Chlorocebus sabaeus MCM3AP, Minichromosome maintenance complex component 3 associated protein [A0A0D9R4C2]

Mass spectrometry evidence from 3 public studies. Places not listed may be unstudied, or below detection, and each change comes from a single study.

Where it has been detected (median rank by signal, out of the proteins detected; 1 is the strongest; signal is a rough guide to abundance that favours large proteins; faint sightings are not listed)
  Vero E6 cells (Chlorocebus sabaeus with Severe acute respiratory syndrome coronavirus 2); no. 3100 of 5200 (2 studies, 2100 to 4100)
  Vero E6 cells; no. 3200 of 5100 (2 studies, 2100 to 4300)
  COS-7 cells; no. 4600 of 7900 (1 study)